## Homo sapiens RPUSD4 (Pseudouridylate synthase RPUSD4, mitochondrial)

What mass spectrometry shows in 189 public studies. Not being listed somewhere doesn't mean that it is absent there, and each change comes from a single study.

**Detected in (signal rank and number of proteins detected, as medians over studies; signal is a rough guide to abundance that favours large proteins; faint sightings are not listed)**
  glioma stem cells  rank 2300 of 8500 (2 studies, 110 to 4500)
  VL-17A cells  rank 2100 of 6100 (1 study)
  SEM cells  rank 2700 of 8100 (1 study)
  embryoid bodies  rank 2900 of 9500 (1 study)
  PEO1 cells  rank 2600 of 6300 (1 study)
  MAST109 cells  rank 3000 of 8700 (1 study)
  22Rv1 cells  rank 2800 of 7300 (1 study)
  KM12L4a cells  rank 2500 of 5600 (1 study)
  HL-60 cells  rank 2600 of 5800 (2 studies, 2400 to 2700)
  Mast97 cells  rank 3200 of 8700 (1 study)
  proximal tubular epithelial cells  rank 2800 of 6400 (1 study)
  AML cells  rank 2700 of 5700 (1 study)
  hepatocytes  rank 2600 of 5200 (1 study)
  PLB-985 cells  rank 2900 of 5900 (1 study)
  Merkel cell carcinoma xenograft tumor (Homo sapiens with Mus musculus)  rank 3900 of 11000 (1 study)
  OV231 cells  rank 3200 of 7200 (1 study)
  cancer cell lines  rank 3300 of 7300 (1 study)
  Ishikawa cells  rank 3200 of 6800 (1 study)
  KG-1 cells  rank 3100 of 6000 (1 study)
  BE(2)-C cells  rank 2900 of 5400 (2 studies, 2300 to 3600)
  A549 cells (Homo sapiens with Human adenovirus C serotype 5)  rank 3100 of 5600 (1 study)
  KCNR cells  rank 3800 of 8700 (1 study)
  bladder cancer cell lines  rank 2900 of 4900 (1 study)
  A549 cells (Homo sapiens with Simian adenovirus Y25 with Severe acute respiratory syndrome coronavirus 2)  rank 3300 of 6400 (1 study)
  HepG2 cells  rank 3800 of 8200 (7 studies, 3300 to 5400)
  hESC-derived organoids  rank 3600 of 7200 (1 study)
  THP-1 macrophages (Homo sapiens with Vaccinia virus)  rank 3600 of 7200 (1 study)
  A549 cells (Homo sapiens with Influenza A virus)  rank 4000 of 8600 (1 study)
  fibroblasts (Homo sapiens with Human betaherpesvirus 5)  rank 3600 of 6900 (1 study)
  HaCaT cells  rank 3300 of 5800 (1 study)
  Mono-Mac-6 cells  rank 3400 of 6000 (1 study)
  OCI-Ly1 cells  rank 3900 of 7900 (1 study)
  embryonic stem cells  rank 4200 of 9000 (3 studies, 3800 to 4900)
  glioblastoma cells  rank 3700 of 7200 (1 study)
  N/TERT-1 keratinocytes  rank 3700 of 6900 (1 study)
  HaCaT cells (Homo sapiens with Human alphaherpesvirus 1)  rank 3400 of 5800 (1 study)
  HCT116 cells  rank 4000 of 8100 (8 studies, middle half 3900 to 4400)
  GSC456 glioblastoma stem cells  rank 3800 of 7000 (1 study)
  renal proximal tubular epithelial cells  rank 3900 of 7500 (1 study)
  LNCaP AI cells  rank 3700 of 6700 (1 study)
  gastric cancer cell lines  rank 3900 of 7500 (1 study)
  Kasumi-1 cells  rank 3500 of 5900 (1 study)
  MM.1S cells  rank 4200 of 8300 (1 study)
  A375 cells  rank 4300 of 9000 (1 study)
  RC-K8 cells  rank 4100 of 7800 (1 study)
  hTERT RPE-1 cells  rank 3900 of 7100 (1 study)
  U2OS cells  rank 4200 of 8300 (2 studies, 3800 to 4700)
  KG-1a cells  rank 3600 of 6000 (1 study)
  renal proximal tubular epithelial cells (Homo sapiens with BK polyomavirus)  rank 4000 of 7500 (1 study)
  BT-20 cells  rank 4200 of 8100 (1 study)
  MM6 cells  rank 3600 of 5900 (1 study)
  heart left ventricle  rank 3900 of 6800 (2 studies, 2500 to 5300)
  THP-1 macrophages  rank 3800 of 6300 (2 studies, 3700 to 3800)
  Flp-In T-REx 293 cells  rank 4300 of 8300 (1 study)
  DAOY cells  rank 4000 of 7000 (1 study)
  T47D cells  rank 3700 of 6200 (2 studies, 2900 to 4500)
  SH-SY5Y cells  rank 4500 of 9000 (6 studies, 3500 to 6300)
  kidney tubulointerstitium  rank 3900 of 6800 (1 study)
  HT-29 cells  rank 3900 of 6800 (3 studies, 2100 to 5600)
  A549-hACE2 cells  rank 3900 of 6700 (1 study)
  A549-hACE2 cells (Homo sapiens with Severe acute respiratory syndrome coronavirus 2)  rank 3900 of 6700 (1 study)
  LS180 cells  rank 5000 of 11000 (1 study)
  cultured cancer cells  rank 4400 of 8300 (1 study)
  SW620 cells  rank 4100 of 7300 (2 studies, 3900 to 4300)
  kidney tubular epithelial cells  rank 4600 of 9200 (1 study)
  Calu-3 cells  rank 4100 of 7400 (1 study)
  stem cell-derived cerebral organoids  rank 3600 of 5600 (1 study)
  SK-MEL-28 cells  rank 5100 of 11000 (1 study)
  MDA-MB-468 cells  rank 4400 of 8200 (2 studies, 3500 to 5400)
  A673 cells  rank 3900 of 6300 (1 study)
  SKM-1 cells  rank 3800 of 6000 (1 study)
  SK-BR-3 cells  rank 3700 of 5600 (1 study)
  JJN-3 cells  rank 4600 of 8400 (1 study)
  MCF10A cells  rank 3700 of 5600 (1 study)
  KM12C cells  rank 4100 of 6800 (1 study)
  ME-1 cells  rank 3800 of 5800 (1 study)
  pancreatic cancer cells  rank 4000 of 6300 (3 studies, 2800 to 4000)
  Caco-2 cells (Homo sapiens with Severe acute respiratory syndrome coronavirus 2)  rank 4300 of 7400 (1 study)
  D283 Med cells  rank 4900 of 9600 (1 study)
  A-498 cells  rank 4300 of 7400 (1 study)
  PANC-1 cells  rank 4600 of 8200 (2 studies, 4100 to 5100)
  Caco-2 cells  rank 4300 of 7400 (1 study)
  fibroblasts (Homo sapiens with human cytomegalovirus)  rank 4100 of 6600 (1 study)
  SW480 cells  rank 4400 of 7400 (6 studies, 3700 to 6200)
  urothelial cells (Homo sapiens with BK polyomavirus)  rank 4400 of 7500 (1 study)
  GP2d cells  rank 4200 of 6700 (1 study)
  HMC3 cells  rank 4600 of 8100 (2 studies, 3900 to 5300)
  SNU-C5 cells (Homo sapiens with Escherichia coli)  rank 4900 of 9100 (1 study)
  induced pluripotent stem cells  rank 4500 of 7800 (7 studies, 2300 to 5200)
  RKO cells  rank 4400 of 7300 (3 studies, 3700 to 5000)
  liver spheroids  rank 4000 of 5900 (1 study)
  T24 cells  rank 3900 of 5700 (1 study)
  SNU-C5 cells  rank 4600 of 8000 (1 study)
  NB4 cells  rank 4000 of 6000 (1 study)
  MDA-MB-231-LM2 cells  rank 3900 of 5600 (1 study)
  prostate cancer cells  rank 5100 of 9600 (1 study)
  urothelial cells  rank 4500 of 7500 (1 study)
  CD4+ T cells  rank 4600 of 7700 (1 study)
  MIA PaCa-2 cells  rank 4400 of 6800 (3 studies, 4100 to 5700)
  SIG-M5 cells  rank 4000 of 5800 (1 study)
  HFFF2 cells (Homo sapiens with Human betaherpesvirus 5)  rank 4400 of 6800 (1 study)
  K562 cells  rank 4500 of 7200 (6 studies, 940 to 5300)
  SK-N-BE(2) cells  rank 4100 of 6000 (1 study)
  OVCAR-3 cells  rank 4600 of 7300 (1 study)
  PSN1 cells  rank 5100 of 8900 (1 study)
  fibroblasts (Homo sapiens with Murine respirovirus)  rank 4600 of 7300 (1 study)
  H460 cells  rank 4400 of 6500 (1 study)
  fibroblasts  rank 4500 of 7000 (2 studies, 4400 to 4700)
  iPSC-derived cardiomyocytes  rank 5700 of 11000 (1 study)
  HFFF2 cells  rank 4400 of 6700 (1 study)
  MDA-MB-231 cells  rank 4700 of 7500 (4 studies, 3900 to 5700)
  K029A cells  rank 4400 of 6300 (1 study)
  Huh7 cells  rank 5300 of 9100 (2 studies, 5100 to 5400)
  LNCaP cells  rank 4900 of 7800 (2 studies, 4500 to 5200)
  colorectal cancer organoids  rank 4400 of 6400 (1 study)
  SUM159PT cells  rank 4700 of 7200 (1 study)
  VCaP cells  rank 4700 of 7100 (1 study)
  HEK293 cells  rank 5200 of 8700 (5 studies, 3100 to 6100)
  Calu-3 cells (Homo sapiens with Severe acute respiratory syndrome coronavirus 2)  rank 4800 of 7400 (2 studies, 4600 to 5100)
  NCI-H929 cells  rank 5200 of 8500 (1 study)
  LS1034 cells  rank 5100 of 7900 (1 study)
  MCF7 and T47D cells  rank 4900 of 7400 (1 study)
  MD55A3 cells  rank 5000 of 7700 (1 study)
  NALM-6 cells  rank 5200 of 8100 (1 study)
  lymphoma cell lines  rank 5500 of 9100 (1 study)
  valve interstitial cells  rank 5000 of 7600 (1 study)
  T-ALL cells  rank 5000 of 7500 (1 study)
  induced neurons  rank 5500 of 8700 (2 studies, 5100 to 5900)
  A549 cells  rank 5200 of 7700 (6 studies, 3100 to 5500)
  1321N1 cells  rank 6100 of 11000 (1 study)
  H441 cells  rank 5100 of 7600 (1 study)
  foreskin fibroblasts  rank 5700 of 9000 (1 study)
  lung  rank 5700 of 8800 (1 study)
  MEL202 R625G-DEG cells  rank 5500 of 7900 (1 study)
  SU.86.86 cells  rank 5500 of 7900 (1 study)
  HT-1080 cells  rank 5800 of 8900 (1 study)
  iPSC-derived neural cells  rank 5600 of 8300 (1 study)
  mobilized peripheral blood CD34+ cells  rank 5700 of 8300 (1 study)
  HEK293T cells  rank 5800 of 8600 (5 studies, 3700 to 6300)
  SW1463 cells  rank 5900 of 8600 (1 study)
  prefrontal cortex  rank 6000 of 8500 (1 study)
  PC-3 cells  rank 6100 of 9000 (1 study)
  NCI-H660 cells  rank 6400 of 9500 (1 study)

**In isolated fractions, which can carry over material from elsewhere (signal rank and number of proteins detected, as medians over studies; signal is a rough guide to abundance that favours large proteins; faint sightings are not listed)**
  K562 cells, mitochondria  rank 750 of 3100 (1 study)

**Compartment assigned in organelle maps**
  mitochondrion  U2OS cells, Flp-In 293 cells, MRC-5 cells, fibroblasts, liver, HEK293 cells, SGBS adipocytes, THP-1 cells

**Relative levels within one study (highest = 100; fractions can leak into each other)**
  T47D cells 100, CAL-51 cells 71, MDA-MB-157 cells 69, SUM149PT cells 69, down to MCF7 cells 45
  HCC2157 cells 100, MDA-MB-468 cells 68, MDA-MB-231 cells 63, MDA-MB-453 cells 56, down to SUM185PE cells 44
  embryonic stem cells 100, embryoid bodies 69, foreskin fibroblasts 53
  HL-60 cells 100, PLB-985 cells 82, KG-1 cells 77, Mono-Mac-6 cells 61, down to OCI-AML2 cells 17

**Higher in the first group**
  primary B cells isolated from human peripheral blood and cultured; EBV infection (2 days) vs uninfected: 2-fold (n=3)
  primary B cells isolated from human peripheral blood and cultured; EBV infection (4 days) vs uninfected: 1.7-fold (n=3)
  human colon cancer epithelial cells in culture; PCM554 vs control: 2-fold (n=3)
  human HEK293T cells; chronic heat stress 39 °C for 1 day vs 37 °C, wild type: 2.3-fold (n=3)
  human HEK293T cells; chronic heat stress 39 °C for 4 days vs 37 °C, wild type: 2.1-fold (n=3)
  human induced pluripotent stem cells 201B7 vs human dermal fibroblasts HDF1388 in culture; iPSC 201B7 vs parental dermal fibroblasts: 2.8-fold (n=3)
  human Ff-I01 iPSCs differentiated into hepatocyte-like cells in 2D culture; day 11 of differentiation vs day 0 iPSCs: 1.6-fold (n=3)
  human Ff-I01 iPSCs differentiated into hepatocyte-like cells in 2D culture; day 13 of differentiation vs day 0 iPSCs: 2.4-fold (n=3)
  human Ff-I01 iPSCs differentiated into hepatocyte-like cells in 2D culture; day 17 of differentiation vs day 0 iPSCs: 2.6-fold (n=2)
  human Ff-I01 iPSCs differentiated into hepatocyte-like cells in 2D culture; day 21 of differentiation vs day 0 iPSCs: 2.2-fold (n=3)
  early-stage non-small cell lung cancer tumours; large cell neuroendocrine carcinoma vs adenocarcinoma: 1.3-fold (n=10)
  human SK-N-BE2 neuroblastoma cells; VZV infection (22 h) vs uninfected: 1.5-fold (n=4)

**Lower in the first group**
  cultured human cancer cells; IMT1 (24 h) vs untreated: 2.5-fold (n=5)
  cultured human cancer cells; IMT1 (48 h) vs untreated: 4.3-fold (n=5)
  cultured human cells; covalent PIN1 inhibitor CL41 vs DMSO: 1.6-fold (n=2)
  cultured human cells; FBL knockdown vs scrambled control, 96 h: 1.4-fold (n=3)
  embryoid bodies differentiated from human H9 embryonic stem cells vs human H9 embryonic stem cells; embryoid body differentiation vs undifferentiated stem cells: 1.5-fold (n=3)
  embryoid bodies differentiated from human HS980 embryonic stem cells vs human HS980 embryonic stem cells; embryoid body differentiation vs undifferentiated stem cells: 1.7-fold (n=3)
  human HEK293 cells; BI03058451 (1 µM, 24 h) vs DMSO: 1.5-fold (n=3)
  human HEK293 cells; cycloheximide (100 µg/ml, 24 h) vs DMSO: 1.5-fold (n=3)
  human HEK293 cells; CC-885 (1 µM, 24 h) vs DMSO: 1.4-fold (n=3)
  human HEK293 cells; COX6B1 knockout vs wild type: quantified only in Wild type (n=3)
  human HEK293 cells; ATP5F1B knockout vs wild type: 2.5-fold (n=3)
  human HEK293 wild-type cells; hypoxia (1% O2, 1 week) vs normoxia (21% O2): 1.9-fold (n=3)
  human HEK cells with inducible His-tagged SPG7; doxycycline-induced SPG7 E409Q vs uninduced (DMSO): 1.5-fold (n=5)
  human HEK293T cells; chronic heat stress 39 °C for 4 days vs 37 °C, Hsp90β knockout: 2.4-fold (n=3)
  human HEK293T cells; DMAC1 knockout vs wild type: quantified only in wild type (n=3)
  human HT-29 colorectal adenocarcinoma cells; 25 µM mitragynine (24 h) vs DMSO vehicle: 3-fold (n=5)
  human HT-29 colorectal adenocarcinoma cells; 50 µM mitragynine (24 h) vs DMSO vehicle: 1.7-fold (n=5)
  proliferative early-passage human IMR90 lung fibroblasts; serum starvation (0.01% FBS, 1 day) vs complete medium: 1.5-fold (n=3)
  induced hepatocytes differentiated from human iPSCs in culture vs human induced pluripotent stem cells; induced hepatocytes vs iPSCs, both control: 1.5-fold (n=5)
  H9 human embryonic stem cells differentiating into induced neurons by NGN2 induction; day 1 vs day 0 of neuronal differentiation: 1.3-fold (n=2)
  H9 human embryonic stem cells differentiating into induced neurons by NGN2 induction; day 2 vs day 0 of neuronal differentiation: 1.5-fold (n=2)
  H9 human embryonic stem cells differentiating into induced neurons by NGN2 induction; day 4 vs day 0 of neuronal differentiation: 1.8-fold (n=2)
  H9 human embryonic stem cells differentiating into induced neurons by NGN2 induction; day 6 vs day 0 of neuronal differentiation: 2.4-fold (n=2); this study has 3 more such comparisons
  human induced pluripotent stem cells differentiated into keratinocytes in culture; day 17 of differentiation vs day 0: 2-fold (n=5)
  human KOLF2.1J iPSCs differentiated into neurons in culture; day 10 of neuronal differentiation vs undifferentiated iPSCs: 1.7-fold (n=5)
  human K029A melanoma cells; chronic BRAF-inhibitor resistant vs parental, both DMSO-treated: 1.4-fold (n=3)
  human LNCaP cells grown in charcoal-stripped serum medium; 10 nM R1881 vs ethanol vehicle: 1.6-fold (n=3)
  human MCF10A cells; TGF-β1 (10 days) vs untreated: 1.4-fold (n=2)
  human MCF7 breast cancer cells; STARD7 shRNA knockdown vs control shRNA: 1.6-fold (n=3)
  human MDA-MB-231 breast cancer cells; CD44 siRNA knockdown vs control: 1.3-fold (n=3)
  human MDA-MB-231 breast cancer cells; palbociclib (7 days) vs DMSO, in serum-containing medium: 1.6-fold (n=2)
  human MDA-MB-231 breast cancer cells; palbociclib (7 days) vs DMSO, serum-free medium for the last 24 h: 1.5-fold (n=3)
  human NCI-H1944 lung adenocarcinoma cells; IFN-γ (48 h) vs no IFN-γ, both with negative control siRNA: 1.7-fold (n=3)
  human NCI-H1944 lung adenocarcinoma cells; IFN-γ (48 h) vs no IFN-γ, both with PTP4A1 siRNA: 1.4-fold (n=3)
  human PaTu-8902 pancreatic cancer cells; 5 uM brequinar (24 h) vs DMSO: 1.4-fold (n=3)
  human PaTu-8902 pancreatic cancer cells; 5 uM brequinar (7 days) vs DMSO: 1.6-fold (n=3)
  human PaTu-8988T pancreatic cancer cells; 5 uM brequinar (24 h) vs DMSO: 1.7-fold (n=3)
  human PC3 cells; compound T (48 h) vs DMSO: 2.1-fold (n=3)
  primary proximal tubular epithelial cells cultured from human kidney; hypoxia (1% O2, 24 h) vs normoxia (20% O2, 24 h): 1.4-fold (n=3)
  human ReNcell neural stem cells differentiated into neurons; day 3 vs day 0 of neuronal induction, 2D culture: 1.5-fold (n=2)
  human ReNcell neural stem cells differentiated into neurons; day 8 vs day 0 of neuronal induction, 2D culture: 1.3-fold (n=2)
  human SEM B-cell acute lymphoblastic leukemia cells carrying an auxin-inducible degron on CTCF; CTCF degradation by IAA (48 h) vs untreated: 1.4-fold (n=3)
  in vitro differentiated human SGBS adipocytes; 10 µM TBBPA vs DMSO (4 days): 1.7-fold (n=4)
  in vitro differentiated human SGBS adipocytes; 10 µM TBBPA vs DMSO (8 days): 2.5-fold (n=4)
  human SH-SY5Y neuroblastoma cells; differentiation for 10 days vs undifferentiated, wild type: 1.6-fold (n=3)
  human pluripotent stem cells differentiating into cerebral organoids; 4 days vs 0 min of differentiation: 1.3-fold (n=4)
  human pluripotent stem cells differentiating into cerebral organoids; 8 days vs 0 min of differentiation: 1.4-fold (n=4)
  human SW1222 colorectal cancer cells; hypoxia vs normoxia, both at pH 7.4: 2-fold (n=3)
  human SW1222 colorectal cancer cells; hypoxia vs normoxia, both at pH 6.4: 2.7-fold (n=3)

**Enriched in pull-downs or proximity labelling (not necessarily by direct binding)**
  poly(A) RNA-bound proteins from mitochondria isolated from 4-thiouridine-labelled human HEK293e cells; UV crosslinked vs non-crosslinked: quantified only in crosslinked (n=3)
  GFP-Trap pull-downs from human HEK293 cells overexpressing EGFP-tagged constructs; EGFP-MAST1 truncation mast116 pull-down vs EGFP alone: quantified only in MAST1 trunc 116 (n=3)
  anti-FLAG pull-downs from human HEK293T cells; NDUFAB1-FLAG pull-down vs wild-type control pull-down: 5.6-fold (n=3)
  anti-FLAG pull-downs from human HKE3 colon cancer cells; FLAG-MAPK1 pull-down vs empty vector pull-down: 2.4-fold (n=6)
  anti-HA pull-downs from human Huh7.5 hepatoma cells; HA-tagged IGF2BP2 pull-down vs empty-vector control pull-down, mock-infected: quantified only in IGF2BP2 mock (n=5)
  RNA-binding protein eRIC pull-downs from cultured patient-derived human osteosarcoma cells; UV crosslinked vs non-crosslinked: 2.5-fold (n=8)

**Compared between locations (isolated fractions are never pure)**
  Homo sapiens CD4+ T cells; membrane/organelle fraction vs cytosol, resting cells: 2.2-fold higher (n=3)
  Homo sapiens; foreskin fibroblasts vs H9 embryonic stem cells: 1.9-fold lower (n=3)
  Homo sapiens; foreskin fibroblasts vs HS980 embryonic stem cells: 1.8-fold lower (n=3)
  Homo sapiens; hiPS cells vs HEK293 cells, both carrying inducible KRAB-dCas9: 5.3-fold lower (n=3)
  extracellular vesicles from human MDA-MB-231 breast cancer cells; MoVes vs small EVs: 1.8-fold higher (n=3)